**VPS9 domain-containing protein 1 (VPS9D1), Homo sapiens [Q9Y2B5]**

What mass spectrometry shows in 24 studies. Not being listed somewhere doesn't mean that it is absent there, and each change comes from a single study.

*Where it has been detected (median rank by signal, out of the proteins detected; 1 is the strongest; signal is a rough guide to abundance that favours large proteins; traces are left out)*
- LS180 cells	#1800 of 11000 (1 study)
- prefrontal cortex	#2700 of 8500 (1 study)
- MRC-5 cells	#3600 of 5900 (1 study)
- iPSC-derived dopaminergic neurons	#4500 of 8800 (1 study)
- cerebral organoids	#4100 of 6800 (3 studies, 3700 to 4200)
- MRC-5 cells (Homo sapiens with Simian adenovirus Y25 with Severe acute respiratory syndrome coronavirus 2)	#3800 of 5900 (1 study)
- SK-MEL-28 cells	#6300 of 11000 (1 study)
- BT-20 cells	#5600 of 8100 (1 study)

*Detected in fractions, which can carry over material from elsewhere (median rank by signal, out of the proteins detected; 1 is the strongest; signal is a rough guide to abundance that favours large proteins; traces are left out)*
- urine, extracellular vesicles	#290 of 1100 (2 studies, 200 to 380)

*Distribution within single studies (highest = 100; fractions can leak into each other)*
- HCC70 cells 100, HCC1954 cells 82, MCF7 cells 68, HCC1187 cells 61, down to SK-BR-3 cells 30
- BT-20 cells 100, T47D cells 88, MCF7 cells 74, HCC38 cells 65, down to HCC1143 cells 45

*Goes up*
- term vs second trimester gestation, in extracellular vesicles isolated from human amniotic fluid: 3.3× (n=6)
- interferon gamma vs untreated, in cultured human brain endothelial cells: 2.4× (n=3)
- cortical organoids (IDMA medium) vs undifferentiated iPSCs, in 10-week cortical organoids differentiated from human induced pluripotent stem cells vs human induced pluripotent stem cells (UCLiOO017-A-1 line): quantified only in IDMA organoid (n=3)
- gefitinib-resistant HCC827/GR vs parental HCC827, in human HCC827 lung adenocarcinoma cells: quantified only in GR resistant (n=3)
- interferon gamma vs untreated, in cultured human umbilical vein endothelial cells: 2.9× (n=3)
- replicative senescent vs proliferative, both ATP-supplemented, in NP-40-insoluble fraction of human IMR90 lung fibroblasts: 1.6× (n=4)
- serum starvation (0.01% FBS, 1 day) vs complete medium, in proliferative early-passage human IMR90 lung fibroblasts: 2.1× (n=3)
- replicative senescent vs proliferative cells, in human IMR90 lung fibroblasts: 1.6× (n=4)
- day 1 vs day 0 of neuronal differentiation, in H9 human embryonic stem cells differentiating into induced neurons by NGN2 induction: 3.2× (n=2)
- day 2 vs day 0 of neuronal differentiation, in H9 human embryonic stem cells differentiating into induced neurons by NGN2 induction: 3.9× (n=2)
- day 4 vs day 0 of neuronal differentiation, in H9 human embryonic stem cells differentiating into induced neurons by NGN2 induction: 4.2× (n=2)
- day 6 vs day 0 of neuronal differentiation, in H9 human embryonic stem cells differentiating into induced neurons by NGN2 induction: 4.2× (n=2); this study has 3 more such comparisons
- day 3 of neuronal differentiation vs undifferentiated iPSCs, in human KOLF2.1J iPSCs differentiated into neurons in culture: quantified only in day 3 (n=5)
- day 7 of neuronal differentiation vs undifferentiated iPSCs, in human KOLF2.1J iPSCs differentiated into neurons in culture: quantified only in day 7 (n=5)
- day 10 of neuronal differentiation vs undifferentiated iPSCs, in human KOLF2.1J iPSCs differentiated into neurons in culture: quantified only in day 10 (n=5)
- day 14 of neuronal differentiation vs undifferentiated iPSCs, in human KOLF2.1J iPSCs differentiated into neurons in culture: quantified only in day 14 (n=5); this study has 2 more such comparisons
- interferon gamma vs untreated, in cultured human lung endothelial cells: 3.1× (n=3)
- IFN-γ (24 h) vs no IFN-γ, both with negative control siRNA, in human NCI-H1944 lung adenocarcinoma cells: 1.5× (n=3)
- IFN-γ (24 h) vs no IFN-γ, both with PTP4A1 siRNA, in human NCI-H1944 lung adenocarcinoma cells: 1.5× (n=3)
- day 3 vs day 0 of neuronal induction, 2D culture, in human ReNcell neural stem cells differentiated into neurons: 1.8× (n=2)
- day 8 vs day 0 of neuronal induction, 2D culture, in human ReNcell neural stem cells differentiated into neurons: 2.9× (n=2)
- day 18 vs day 0 of neuronal induction, 2D culture, in human ReNcell neural stem cells differentiated into neurons: 2.6× (n=2)
- day 3 vs day 0 of neuronal induction, 3D culture, in human ReNcell neural stem cells differentiated into neurons: 2.1× (n=2); this study has 2 more such comparisons

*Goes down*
- 10 µM TBBPA vs DMSO (8 days), in in vitro differentiated human SGBS adipocytes: 2.5× (n=4)

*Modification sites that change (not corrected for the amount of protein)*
- S116 phosphorylation (Q9Y2B5): MRTX1257 (24 h) vs DMSO, in human NCI-H358 lung cancer cells: 1.3× higher (n=4)
- S116 phosphorylation (Q9Y2B5): MRTX1257 (24 h) vs DMSO, in human MIA PaCa-2 pancreatic cancer cells: 1.4× higher (n=4)
- S116 phosphorylation (Q9Y2B5): USP7 inhibitor (2 h) vs untreated, in human retinal pigment epithelial cells: 1.3× lower (n=3)
- S116 phosphorylation (Q9Y2B5): USP7 inhibitor (4 h) vs untreated, in human retinal pigment epithelial cells: 1.4× lower (n=2)
- S328 phosphorylation (Q9Y2B5): 10% serum (10 min) vs untreated, in human cardiac myocytes (HCM) in culture: 4.5× higher (n=4)
- T317 phosphorylation (Q9Y2B5): 10% serum (10 min) vs untreated, in human cardiac myocytes (HCM) in culture: 5× lower (n=4)